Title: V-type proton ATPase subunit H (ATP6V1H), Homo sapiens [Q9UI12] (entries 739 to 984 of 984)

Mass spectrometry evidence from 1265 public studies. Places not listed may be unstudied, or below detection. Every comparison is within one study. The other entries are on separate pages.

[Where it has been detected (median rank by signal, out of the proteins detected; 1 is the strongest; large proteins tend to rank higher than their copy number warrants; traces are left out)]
• OVSAHO cells | #3400 of 5000 (1 study)

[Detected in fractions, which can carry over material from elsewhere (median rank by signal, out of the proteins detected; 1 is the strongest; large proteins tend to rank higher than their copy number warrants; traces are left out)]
• HEK293T cells, lysosomes | #48 of 2700 (1 study)
• NB-EBC1 cells, plasma membrane | #160 of 5000 (1 study)
• angular gyrus, Sarkosyl-soluble fraction | #210 of 4000 (1 study)
• NGP cells, plasma membrane | #270 of 5500 (1 study)
• cerebral cortex, synaptosomes | #110 of 840 (1 study)
• prefrontal cortex, small extracellular vesicles | #96 of 510 (1 study)
• HEK293T cells, REEP5-positive ER membrane vesicles | #270 of 3700 (1 study)
• white matter, extracellular vesicles | #280 of 3500 (1 study)
• brain, extracellular vesicles | #250 of 2400 (2 studies, 180 to 320)
• retinal pigment epithelium, mitochondria-enriched fraction | #330 of 4100 (1 study)
• urine, extracellular vesicles | #230 of 1700 (3 studies, 190 to 440)
• prefrontal cortex, large extracellular vesicles | #180 of 1100 (1 study)
• parietal cortex, extracellular matrix | #150 of 590 (1 study)
• SH-SY5Y cells, plasma membrane | #410 of 4600 (1 study)
• RT4 cells, amyloid fraction | #220 of 1300 (1 study)
• cerebral cortex, synaptoneurosomes | #470 of 5400 (1 study)
• fetal cortex cerebroids, insoluble extracellular matrix fraction | #330 of 2500 (1 study)
• spinal cord, synaptoneurosomes | #500 of 5500 (1 study)
• IMR-90 cells, lysosomes | #250 of 1300 (1 study)
• retina, extracellular vesicles | #250 of 1300 (1 study)
• HEK293T cells, SEC61b-positive ER membrane vesicles | #290 of 1700 (1 study)
• brain, sarkosyl-insoluble fraction | #350 of 2500 (1 study)
• frontal cortex, high-speed pellet | #250 of 1100 (1 study)
• NBL-S cells, plasma membrane | #520 of 4800 (1 study)
• ARPE-19 cells, late endosomes | #380 of 2400 (1 study)
• SK-N-BE(2)-C cells, plasma membrane | #560 of 4900 (1 study)
• SHEP21N cells, membranes | #450 of 3200 (1 study)
• IMR-5 cells, plasma membrane | #550 of 4500 (1 study)
• middle frontal gyrus, membranes | #340 of 1700 (1 study)
• iPSC-derived cortical neurons, insoluble fraction | #480 of 3200 (1 study)
• kidney tubulointerstitium, extracellular matrix-enriched fraction | #340 of 1500 (1 study)
• brain white matter, myelin | #590 of 4600 (1 study)
• engineered vascular tissue, ECM-enriched extract (guanidine) | #780 of 7800 (1 study)
• substantia nigra, synaptosomes | #290 of 1100 (1 study)
• HEK293 cells, polysome fractions 9-10 | #490 of 2900 (1 study)
• Kelly cells, plasma membrane | #540 of 3400 (1 study)
• brain, total lysate | #310 of 1100 (1 study)
• foreskin fibroblasts, nucleus | #630 of 4500 (1 study)
• angular gyrus, sarkosyl-insoluble fraction | #830 of 7500 (1 study)
• engineered vascular tissue, soluble extract | #930 of 8100 (1 study)
• HEK293 cells, polysome fractions 11-20 | #510 of 2300 (1 study)
• A549 cells, late endosomes (Homo sapiens with Influenza A virus) | #940 of 7200 (1 study)
• kidney tubulointerstitium, cellular fraction | #510 of 2000 (1 study)
• glomerulus, cellular fraction | #550 of 2300 (1 study)
• K562 cells, mitochondria insoluble fraction | #600 of 2700 (1 study)
• K562 cells, lysosomes | #740 of 3700 (1 study)
• NLF cells, plasma membrane | #810 of 4300 (1 study)
• SK-N-AS cells, plasma membrane | #850 of 4400 (1 study)
• K562 cells, lysosomal insoluble fraction | #830 of 3600 (1 study)
• MM.1S cells, cell surface | #750 of 2900 (1 study)
• metastatic melanoma tissue, extracellular vesicles | #1100 of 6000 (1 study)
• fibroblasts, cytosol | #1100 of 6100 (1 study)
• cerebral cortex, microvessels | #1200 of 6100 (1 study)
• fibroblasts, cytosol (Homo sapiens with Murine respirovirus) | #1200 of 5900 (1 study)
• HCT116 cells, membranes | #960 of 3800 (1 study)
• iPSC-derived astrocytes, extracellular vesicles (Homo sapiens with JC polyomavirus) | #960 of 3600 (1 study)
• neuroblastoma xenograft, plasma membrane | #1100 of 4300 (1 study)
• AMO-1 cells, cell surface | #950 of 3300 (2 studies, 890 to 1000)
• hippocampus, RIPA buffer extract | #1100 of 4200 (1 study)
• rhabdomyosarcoma cells, membranes | #1100 of 4500 (1 study)
• hippocampus, lysis buffer extract | #1200 of 4300 (1 study)
• Huh7 cells, cytoplasm | #1400 of 5700 (1 study)
• naive pluripotent stem cells, chromatin | #1400 of 5600 (1 study)
• HEK293T cells, microsomes | #1500 of 6400 (1 study)
• retina, RIPA buffer extract | #1300 of 4600 (1 study)
• Jurkat cells, extracellular vesicles | #1300 of 4600 (1 study)
• HEK293F cells, cytoplasm | #1600 of 5700 (1 study)
• IMR-90 cells, insoluble fraction | #1900 of 7300 (1 study)
• foreskin fibroblasts, cytoplasm | #1800 of 5900 (1 study)

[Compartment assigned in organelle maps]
• cytosol | NCI-H1975 cells, NCI-H2009 cells, NCI-H727 cells, THP-1 cells, iPSC-CMs, A549 cells
• cytoplasm | MRC-5 cells, fibroblasts

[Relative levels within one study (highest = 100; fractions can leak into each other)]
• skin cancer cell lines 100, central nervous system cancer cell lines 95, biliary tract cancer cell lines 84, thyroid cancer cells 82, down to bone cancer cell lines 42
• hCMEC/D3 cells plasma membrane 100, hCMEC/D3 cells crude membranes 69, HBMEC/ciB cells plasma membrane 41, HBMEC/ciB cells crude membranes 34
• SK-BR-3 cells 100, BT-549 cells 67, HCC1187 cells 64, HCC1937 cells 59, down to HCC1954 cells 36
• T47D cells 100, HCC1419 cells 66, SUM149PT cells 64, BT-20 cells 57, down to CAL-51 cells 48
• cortical neurons 100, induced pluripotent stem cells 14, neural progenitor cells 10
• Kupffer cells 100, hepatic stellate cells 83, liver sinusoidal endothelial cells 32, hepatocytes 3
• foreskin fibroblasts 100, induced pluripotent stem cells 53, embryoid bodies 50
• RKO cells 100, induced pluripotent stem cells 46, HT-29 cells 34
• BEL-1 cells cell surface 100, TOM-1 cells cell surface 92, KOPN-8 cells cell surface 65, BV-173 cells cell surface 60, down to REH cells cell surface 31
• MM1 cells 100, Mono-Mac-6 cells 84, SKM-1 cells 71, PL-21 cells 70, down to PLB-985 cells 27
• SK-MEL-3 cells 100, SK-MEL-1 cells 74, SH-4 cells 60, G-361 cells 56, down to A375 cells 21
• TALL-104 cells 100, Kasumi-10 cells 97, COG-LL-394h cells 95, PEER cells 82, down to HAL-01 cells 42
• COR-L24 cells 100, TT cells 76, SU.86.86 cells 48, KYSE-270 cells 40
• stromal vascular fraction 100, white adipose tissue 74, adipocytes 45
• RPE1 cells 100, HEK293T cells 68, U2OS cells 55, HCT116 cells 46
• HepG2 cells 100, PLC/PRF/5 cells 94, PH5CH hepatocytes 91, Huh7 cells 86, down to HuH-1 cells 33
• LPS141 cells 100, SK-MEL-2 cells 100, K562 cells 71, NCI-H2030 cells 71, down to MCF7 cells 40
• Panc 10.05 cells 100, MIA PaCa-2 cells 88, SW1990 cells 85, AsPC-1 cells 74, down to PANC-1 cells 46
• PH5CM-LTb1 cells 100, PH5CH-LTm cells 96, HepG2 cells 90, PLC/PRF/5 cells 84, down to HuH-1 cells 29
• CaOV3 cells 100, JHOC-5 cells 91, NIH:OVCAR-3 cells 86, KURAMOCHI cells 81, down to OVSAHO cells 30
• fractions of neural stem cells: cytosol 100, whole 87, nucleus 33
• fractions of HEK293T cells: REEP5-positive ER membrane vesicles 100, microsomes 14, whole 7
• fractions of HEK293T cells: SEC61b-positive ER membrane vesicles 100, microsomes 18, whole 9

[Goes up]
• 6 Gy irradiation (48 h) vs untreated, in PBRM1 knockout cells [human 1BR3-hTERT immortalized fibroblasts]: 1.5-fold (n=2)
• 22Rv1 prostate cancer cells vs benign RWPE-1 cells, both in MEM [human 22Rv1 prostate cancer cells vs human RWPE-1 benign prostate epithelial cells]: 1.6-fold (n=3)
• dBET6-resistant vs parental [human A1847 ovarian cancer cells]: 1.7-fold (n=4)
• thalidomide-degrader-resistant vs parental [human A1847 ovarian cancer cells]: 1.8-fold (n=4)
• Crohn's disease affected area vs control [ascending colon biopsies from pediatric patients]: 2.5-fold (n=32)
• bone marrow (immature) reticulocytes vs circulating reticulocytes [human bone marrow reticulocytes vs human circulating reticulocytes isolated from peripheral blood]: 1.6-fold (n=4)
• triple-negative breast tumor vs matched adjacent non-tumor tissue [surgically resected breast tissue from patients with triple-negative breast cancer]: 1.6-fold (n=9)
• hESC-macrophage engraftment vs no macrophages, day 14 [engineered cardiac microtissues from human embryonic stem cell-derived cardiomyocytes and fibroblasts]: 1.5-fold (n=9)
• day 70 vs day 0 of differentiation [human cerebral organoids derived from stem cells]: 1.6-fold (n=4)
• day 120 vs day 0 of differentiation [human cerebral organoids derived from stem cells]: 1.7-fold (n=4)
• neurons vs neural progenitor cells [cortical neurons differentiated from human induced pluripotent stem cells vs neural progenitor cells differentiated from human induced pluripotent stem cells]: 7-fold (n=6)
• cortical organoids (IDMA medium) vs undifferentiated iPSCs [10-week cortical organoids differentiated from human induced pluripotent stem cells vs human induced pluripotent stem cells (UCLiOO017-A-1 line)]: 6.4-fold (n=3)
• cortical organoids (BrainPhys medium) vs undifferentiated iPSCs [10-week cortical organoids differentiated from human induced pluripotent stem cells vs human induced pluripotent stem cells (UCLiOO017-A-1 line)]: 6-fold (n=3)
• 14 days of differentiation (PBS) vs undifferentiated [human neural stem cells differentiated in culture for 14 days vs human neural stem cells in culture]: 1.7-fold (n=3)
• embryoid body differentiation vs undifferentiated stem cells [embryoid bodies differentiated from human HS980 embryonic stem cells vs human HS980 embryonic stem cells]: 1.6-fold (n=3)
• 5 µM FRB44 vs untreated [patient-derived GNS166 glioma stem cells cultured as adherent neural stem cell cultures]: 1.7-fold (n=4)
• 5 µM FRB56 vs untreated [patient-derived GNS166 glioma stem cells cultured as adherent neural stem cell cultures]: 1.6-fold (n=4)
• gefitinib-resistant HCC827/GR vs parental HCC827 [human HCC827 lung adenocarcinoma cells]: 3.5-fold (n=3)
• MG132 vs DMSO in complete medium [human HEK293T cells]: 3.5-fold (n=4)
• MG132 vs DMSO in cysteine-free medium [human HEK293T cells]: 2.4-fold (n=4)
• 14 days on 2D polystyrene vs day 0 [CD34-positive hematopoietic stem cells from mobilized peripheral blood of healthy donors, expanded in vitro]: 1.7-fold (n=4)
• 14 days on 3D PDMS scaffolds vs day 0 [CD34-positive hematopoietic stem cells from mobilized peripheral blood of healthy donors, expanded in vitro]: 1.9-fold (n=4)
• day 12 of hepatogenic differentiation vs day 0 undifferentiated [human induced pluripotent stem cells undergoing hepatogenic differentiation]: 1.7-fold (n=4)
• day 12 of HC3X differentiation vs day 0 undifferentiated [human induced pluripotent stem cells undergoing hepatogenic differentiation]: 1.6-fold (n=4)
• day 20 of HC3X differentiation vs day 0 undifferentiated [human induced pluripotent stem cells undergoing hepatogenic differentiation]: 2.3-fold (n=4)
• sodium butyrate (0.5 mM, 5 days) vs undifferentiated [human HL-60 clone 15 cells]: 1.7-fold (n=4)
• sodium butyrate plus IL-5 (5 days) vs undifferentiated [human HL-60 clone 15 cells]: 1.6-fold (n=4)
• elesclomol with CuCl2 vs vehicle (DMSO) [human HT-1080 fibrosarcoma cells]: 1.4-fold (n=3)
• ionizing radiation-induced senescence vs proliferating cells [human hTERT RPE-1 retinal pigment epithelial cells]: 1.6-fold (n=4)
• day 7 vs day 0 of differentiation [human imBMEP-A immortalized bone marrow erythroid progenitor cells]: 1.6-fold (n=8)
• Inflachromene (5 days) vs untreated [proliferative early-passage human IMR90 lung fibroblasts]: 1.5-fold (n=3)
• induced hepatocytes vs iPSCs, both control [induced hepatocytes differentiated from human iPSCs in culture vs human induced pluripotent stem cells]: 1.6-fold (n=5)
• Ngn2-induced neurons (18 days) vs hiPSCs [human hiPSC-derived Ngn2-induced neurons vs human hiPSCs]: 5.1-fold (n=2)
• differentiation time point 10 vs time point 1 [human iPSC-derived NGN2-induced glutamatergic neurons]: 2.3-fold (n=2)
• day 2 vs day 0 of neuronal differentiation [H9 human embryonic stem cells differentiating into induced neurons by NGN2 induction]: 1.5-fold (n=2)
• day 4 vs day 0 of neuronal differentiation [H9 human embryonic stem cells differentiating into induced neurons by NGN2 induction]: 2-fold (n=2)
• day 6 vs day 0 of neuronal differentiation [H9 human embryonic stem cells differentiating into induced neurons by NGN2 induction]: 1.7-fold (n=2)
• day 8 vs day 0 of neuronal differentiation [H9 human embryonic stem cells differentiating into induced neurons by NGN2 induction]: 2.4-fold (n=2); this study has 2 more such comparisons
• 9 days of differentiation vs undifferentiated iPSCs [human iPSC-derived NGN2-induced glial-free excitatory neurons (igNeurons) differentiated from iPSCs]: 3.8-fold (n=3)
• day 40 neurons vs undifferentiated iPSCs [human iPSC-derived NGN2-induced glial-free excitatory neurons (igNeurons) differentiated from iPSCs]: 8.1-fold (n=3)
• day 7 of neuronal induction vs undifferentiated iPSCs [human iPSC-derived cells carrying doxycycline-inducible NGN2, cultured feeder-free]: 3.6-fold (n=3)
• day 14 of neuronal induction vs undifferentiated iPSCs [human iPSC-derived cells carrying doxycycline-inducible NGN2, cultured feeder-free]: 3.6-fold (n=3)
• day 17 of differentiation vs day 0 [human induced pluripotent stem cells differentiated into keratinocytes in culture]: 1.6-fold (n=5)
• day 7 of neuronal differentiation vs undifferentiated iPSCs [human KOLF2.1J iPSCs differentiated into neurons in culture]: 1.8-fold (n=5)
• day 10 of neuronal differentiation vs undifferentiated iPSCs [human KOLF2.1J iPSCs differentiated into neurons in culture]: 2.9-fold (n=5)
• day 14 of neuronal differentiation vs undifferentiated iPSCs [human KOLF2.1J iPSCs differentiated into neurons in culture]: 3.6-fold (n=5)
• day 21 of neuronal differentiation vs undifferentiated iPSCs [human KOLF2.1J iPSCs differentiated into neurons in culture]: 4.1-fold (n=5)
• day 28 of neuronal differentiation vs undifferentiated iPSCs [human KOLF2.1J iPSCs differentiated into neurons in culture]: 5-fold (n=5)
• day 5 vs day 0 of doxycycline-induced NGN3 differentiation [human NGN3-inducible iPSC-derived neurons (NGN3m line) differentiated in culture]: 1.7-fold (n=3)
• day 4 of differentiation vs day 0 iPSCs [human Ff-I01 iPSCs differentiated into hepatocyte-like cells in 2D culture]: 1.4-fold (n=2)
• day 13 of differentiation vs day 0 iPSCs [human Ff-I01 iPSCs differentiated into hepatocyte-like cells in 2D culture]: 1.7-fold (n=3)
• day 17 of differentiation vs day 0 iPSCs [human Ff-I01 iPSCs differentiated into hepatocyte-like cells in 2D culture]: 2.2-fold (n=2)
• day 21 of differentiation vs day 0 iPSCs [human Ff-I01 iPSCs differentiated into hepatocyte-like cells in 2D culture]: 2-fold (n=3)
• MYLIP knockdown vs non-targeting control [lysosomes isolated by Lyso-IP from human K562 CRISPRi cells (total lysosomal extract)]: 2-fold (n=3)
• chromophobe renal cell carcinoma tumour vs adjacent healthy kidney tissue [adjacent non-tumour kidney tissue from patients with chromophobe renal cell carcinoma]: 1.8-fold (n=10)
• LNCaP prostate cancer cells vs benign RWPE-1 cells, both in MEM [human LNCaP prostate cancer cells vs human RWPE-1 benign prostate epithelial cells]: 1.7-fold (n=3)
• day 15 of differentiation vs day 0, wild type [human LUHMES cells differentiated towards neurons in culture]: 2.6-fold (n=3)
• M1 macrophages vs monocytes [monocyte-derived myeloid cells from healthy human blood donors vs monocytes from healthy human blood donors]: 1.6-fold (n=3)
• M2 macrophages vs monocytes [monocyte-derived myeloid cells from healthy human blood donors vs monocytes from healthy human blood donors]: 1.7-fold (n=3)
• FGF4 (24 h) vs control [human MCF-7 breast cancer cells]: 1.6-fold (n=3)
• palbociclib (7 days) vs DMSO, in serum-containing medium [human MDA-MB-231 breast cancer cells]: 1.5-fold (n=2)
• palbociclib (7 days) vs DMSO, serum-free medium for the last 24 h [human MDA-MB-231 breast cancer cells]: 1.5-fold (n=3)
• radioresistant vs parental (radiosensitive) [human MDA-MB-231 triple-negative breast cancer cells]: 1.9-fold (n=3)
• differentiation time point 10 vs time point 1 [human iPSC-derived patterned motor neurons]: 3.6-fold (n=2)
• BCL2 inhibitor (72 h) vs DMSO [human high-grade serous ovarian cancer cells]: 2.4-fold (n=3)
• 5 uM brequinar (7 days) vs DMSO [human PaTu-8902 pancreatic cancer cells]: 1.3-fold (n=3)
• day 18 vs day 0 of neuronal induction, 2D culture [human ReNcell neural stem cells differentiated into neurons]: 1.3-fold (n=2)
• 2 days after wounding vs 1 day after wounding [full-thickness skin biopsies from leg wounds of healthy older adults]: 1.3-fold (n=14)
• day 60 vs day 40 [intact dorsal forebrain-enriched telencephalic organoids grown from human H9 embryonic stem cells]: 1.3-fold (n=3)
• day 90 vs day 60 [intact dorsal forebrain-enriched telencephalic organoids grown from human H9 embryonic stem cells]: 1.3-fold (n=3)
• PMA-differentiated M0 macrophages vs undifferentiated THP-1 monocytes [PMA-differentiated human THP-1 macrophages vs human THP-1 cells]: 2.6-fold (n=3)
• 2% DMSO vs N2B27 medium without DMSO [human naive pluripotent stem cells differentiated in 2D culture toward trophectoderm]: 1.9-fold
• aging vs control [human WI-38 fibroblast cells]: 1.7-fold

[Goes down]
• Alzheimer's disease vs age-matched controls [angular gyrus of human brain, sarkosyl-insoluble fraction]: 1.5-fold (n=44)
• HIV-1 and SARS-CoV-2 co-infection vs mock [primary human brain astrocytes cultured from healthy cortical tissue]: 1.3-fold (n=3)
• 7 days storage vs immediate processing, citrate tube [large extracellular vesicles isolated from blood plasma of healthy adults]: quantified only in Citrate 0 d (n=3)
• development group (neonates and infants) vs children and adults [brain microvessels isolated from post-mortem human cortex]: 2.4-fold (n=10)
• Barrett's esophagus vs normal esophagus [esophageal biopsies from humans]: 1.8-fold (n=5)
• TSPAN2 overexpression vs CD63 overexpression [extracellular vesicles from human HEK-293T cells]: 1.5-fold (n=3)
• CRISTA (SMIM26) knockout vs scramble control [mitochondria isolated from human HEK293T cells]: 1.6-fold (n=4)
• LYSET knockout vs wild type [lysosomes purified from human HEK293T cells]: 2.1-fold (n=3)
• HNF4A DNA-binding domain deletion vs wild type, at day 16 [immature hepatocytes (day 16 of differentiation) derived from human embryonic stem cells]: 1.8-fold (n=4)
• iPSC 201B7 vs parental dermal fibroblasts [human induced pluripotent stem cells 201B7 vs human dermal fibroblasts HDF1388 in culture]: 2.4-fold (n=3)
• chronic BRAF-inhibitor resistant vs parental, both DMSO-treated [human K029A melanoma cells]: 3.1-fold (n=3)
• ATP6V1E1 knockdown vs non-targeting control [lysosomes isolated by Lyso-IP from human K562 CRISPRi cells (total lysosomal extract)]: 5.5-fold (n=3)
• tamoxifen-resistant (TAMR) vs parental, both serum-starved and unstimulated [human MCF7 breast cancer cells]: 1.6-fold (n=3)
• periprosthetic joint infection vs non-infectious arthroplasty failure [sonicate fluid from arthroplasty components removed at revision surgery from people]: 1.6-fold (n=24)

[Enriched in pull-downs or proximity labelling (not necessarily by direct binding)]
• Sid bait pull-down vs resin without bait, untreated cells [Sid-bait resin pull-downs from human cultured cells]: 650-fold (n=3)
• Sid bait pull-down vs resin without bait, monensin-treated cells [Sid-bait resin pull-downs from human cultured cells]: 580-fold (n=3)
• EZH2 pull-down vs IgG control [anti-EZH2 pull-downs from human DIPG007 diffuse midline glioma cells vs anti-IgG control pull-downs from human DIPG007 diffuse midline glioma cells]: quantified only in EZH2 IP (n=3)
• HA lysosome IP vs FLAG control IP, both DMSO-treated [lysosome immunoprecipitates (LysoIP, HA-tagged) from patient-derived glioblastoma stem-like cells vs FLAG-tag control immunoprecipitates from patient-derived glioblastoma stem-like cells]: 20-fold (n=4)
• HA lysosome IP vs FLAG control IP, both mepazine-treated [lysosome immunoprecipitates (LysoIP, HA-tagged) from patient-derived glioblastoma stem-like cells vs FLAG-tag control immunoprecipitates from patient-derived glioblastoma stem-like cells]: 12-fold (n=4)
• wild-type Sec61b pull-down vs control pull-down [Sec61b pull-downs from human HEK293 cells]: 7.6-fold (n=2)
• wild-type Sec61b pull-down with ER stress-inducing drug vs control pull-down [Sec61b pull-downs from human HEK293 cells]: 7.3-fold (n=2)
• FLAG-ACAD11 pull-down vs empty vector control pull-down [anti-FLAG pull-downs from human HEK293 cells]: 3-fold (n=5)
• ZCCHC4-GFP pull-down vs GFP alone [anti-GFP pull-downs from human HEK293 cells expressing ZCCHC4-GFP vs anti-GFP pull-downs from human HEK293 cells expressing GFP]: quantified only in ZCCHC4-GFP (n=6)
• GFP-METTL9 pull-down vs GFP alone [GFP-Trap pull-downs from human HEK-293 T-REx Flp-In cells]: 9.2-fold (n=3)
• wild-type iRhom2-3xHA pull-down vs GFP control [anti-HA immunoprecipitates from human HEK293 cells stably expressing GFP or HA-tagged mouse iRhom2]: 3.5-fold (n=3)
• TurboID-UPF3B wild type vs TurboID control [proximity-labelled proteins in human Flp-In T-REx 293 UPF3B knockout cells]: quantified only in UPF3B wild type (n=3)
• FLAG-RhoA induced with doxycycline vs no doxycycline [anti-FLAG pull-downs from human HEK293 cells stably expressing Gαq with doxycycline-inducible FLAG-RhoA]: 5.6-fold (n=3)
• TwinStrep-AMPK alpha1 pull-down vs vector control pull-down [Strep affinity pull-downs from human HEK293T cells]: 4.2-fold (n=3)
• TMEM192-3xHA vs TMEM192-2xFLAG IP, in parental cells [lysosome immunoprecipitations from human 293T cells expressing tagged TMEM192]: 120-fold (n=4)
• TMEM192-3xHA vs TMEM192-2xFLAG IP, in TECPR2 mutant cells [lysosome immunoprecipitations from human 293T cells expressing tagged TMEM192]: 120-fold (n=4)
• lysosomal APEX2 (LAMP1) vs cytosolic APEX2 (NES) [streptavidin pull-downs of APEX2-biotinylated proteins from human HEK293T cells]: 4.3-fold (n=3)
• NUDT5 Y74F-3xFlag pull-down vs untagged control pull-down [anti-FLAG pull-downs from human HEK293T cells]: 2-fold (n=3, technical repeats)
• D-DAM21 pull-down vs L-DAM21 pull-down [streptavidin pull-downs with biotinylated monobodies from human K562 cell lysate]: 3.2-fold (n=3)
• Flag-UBL3 pull-down vs Flag empty vector [anti-FLAG pull-downs from human MDA-MB-231 cells]: quantified only in Flag-UBL3 (n=3)
• galectin-9 IP vs isotype IgG IP [anti-galectin-9 immunoprecipitates from human monocyte-derived dendritic cells vs anti-IgG isotype control immunoprecipitates from human monocyte-derived dendritic cells]: 6.5-fold (n=3)
• 673A-MA probe pull-down vs DMSO no-probe control [streptavidin pull-downs from human cells with doxycycline-induced NRAS Q61R expression after 14 days of senescence induction]: 8-fold (n=4)
• YFP-PML pull-down vs wild-type control pull-down, both treated with 1 uM arsenic for 2 h [anti-GFP nanobody pull-downs from nuclear extracts of human U2OS cells]: quantified only in YFP-PML arsenic (n=4)

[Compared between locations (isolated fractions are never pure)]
• late vs early endosomes, infected without amphotericin B [Homo sapiens A549 cells]: 4.6-fold higher (n=3)
• primary adipocytes vs stromal vascular fraction [Homo sapiens]: 1.8-fold lower (n=7)
• density fraction 7 (mitochondria-enriched EVs) vs fraction 4 (endo-lysosomal-enriched EVs) [extracellular vesicles isolated by density gradient from postmortem brain tissue of individuals with Alzheimer's disease]: 2-fold lower (n=8)
• density fraction 8 vs fraction 1 [extracellular vesicles isolated by density gradient from postmortem brain tissue of individuals with Alzheimer's disease]: 1.9-fold lower (n=5)
• immune-enriched vs tumor-enriched cellular neighborhood [archival FFPE triple-negative breast cancer tissue, laser-microdissected cellular neighborhoods]: 2.9-fold higher (n=4)
• cancer-associated fibroblasts vs cancer cell lines [Homo sapiens]: 1.9-fold higher (n=3)
• nucleus vs cytosol, resting cells [Homo sapiens CD4+ T cells]: 4.3-fold lower (n=3)
• membrane/organelle fraction vs cytosol, resting cells [Homo sapiens CD4+ T cells]: 3-fold lower (n=3)
• isolated cerebral vessels vs bulk cortical tissue [cortical brain tissue of healthy adult humans]: 3.3-fold lower (n=4)
• exomeres vs extracellular vesicle pellet, 3D culture [conditioned medium of human DiFi colorectal cancer cells]: quantified only in EV pellet 3D (n=3)
• supermeres vs extracellular vesicle pellet, 3D culture [conditioned medium of human DiFi colorectal cancer cells]: quantified only in EV pellet 3D (n=3)
• fibroblasts vs iPSCs [Homo sapiens]: 1.9-fold higher (n=3)
• foreskin fibroblasts vs H9 embryonic stem cells [Homo sapiens]: 1.7-fold higher (n=3)
• foreskin fibroblasts vs HS980 embryonic stem cells [Homo sapiens]: 1.6-fold higher (n=3)
• nuclear vs cytoplasmic fraction, mock-infected [Homo sapiens foreskin fibroblasts]: 4.4-fold higher (n=3)
• HBMEC/ciB vs hCMEC/D3 plasma membrane [Homo sapiens plasma membrane]: 2.5-fold lower (n=3)
• immortalized HCMEC/D3 cells vs primary HBMVEC [Homo sapiens]: 1.9-fold lower (n=3)
• nuclear fraction vs cytoplasmic fraction [Homo sapiens HEK293F cells]: 2-fold lower (n=4)
• microsomes vs cell lysate [human HEK293T cells expressing cleavable epitope-tagged SEC61b]: 2.1-fold higher (n=3)
• hepatic stellate cells vs hepatocytes [Homo sapiens]: 25-fold higher (n=3)
• Huh-7 Lunet hepatoma cells vs HEK293 cells [Homo sapiens]: 1.6-fold lower (n=4)
• KURAMOCHI vs OVSAHO cells [Homo sapiens]: 2.6-fold higher (n=6)
• liver sinusoidal endothelial cells vs hepatocytes [Homo sapiens]: 7.7-fold higher (n=3)
• blood vessels vs alveoli [laser-microdissected formalin-fixed paraffin-embedded lung sections from people with idiopathic pulmonary fibrosis]: 4-fold higher (n=3)
• MoVes vs small EVs [extracellular vesicles from human MDA-MB-231 breast cancer cells]: 1.5-fold lower (n=3)
• monocytes vs CD8+ T cells [Homo sapiens]: quantified only in Monocytes (n=4)
• nucleus vs whole cell input [human neural stem cells]: 2.4-fold lower (n=4)
• nucleus vs cytosol [human neural stem cells]: 2.9-fold lower (n=4)
• hSYN1::dTomato+ neurons vs SOX2::EGFP+ progenitors at day 40 [Homo sapiens]: 1.6-fold higher (n=3)
• hSYN1::dTomato+ neurons vs SOX2::EGFP+ progenitors at day 60 [Homo sapiens]: 1.6-fold higher (n=3)
• hSYN1::dTomato+ neurons vs SOX2::EGFP+ progenitors at day 90 [Homo sapiens]: 1.5-fold higher (n=3)
• islets vs exocrine tissue, non-pregnant [Homo sapiens]: 3.1-fold higher (n=6)
• PC3 vs 22RV1 cells, both vehicle controls in full medium [Homo sapiens]: 2.2-fold lower (n=2)
• large EVs vs small EVs, both from non-demented controls [Homo sapiens prefrontal cortex]: 2.7-fold lower (n=3, technical repeats)
• RKO cells vs iPSCs [Homo sapiens]: 2.1-fold higher (n=3)
• skull vs pelvis [Homo sapiens]: 1.6-fold higher (n=15)
• type 2 vs type 1 fibres, before training [Homo sapiens]: 2.3-fold lower (n=4)
• white matter vs cortex in control brain [laser-microdissected formalin-fixed post-mortem human brain tissue]: 2-fold lower (n=3)

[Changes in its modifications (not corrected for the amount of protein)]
• K176 acetylation (Q9UI12): MS-275 (3 µM, 24 h) vs untreated [human HAP1 cells]: 1.5-fold higher (n=3)
• K396 ubiquitination (GlyGly-Lys) (Q9UI12): SARS-CoV-2 infection (24 h) vs mock [human A549-ACE2 cells]: 2.9-fold higher (n=4)
• S367 phosphorylation (Q9UI12): 10% serum (10 min) vs untreated [human BT-474 cells]: 5.9-fold higher (n=4)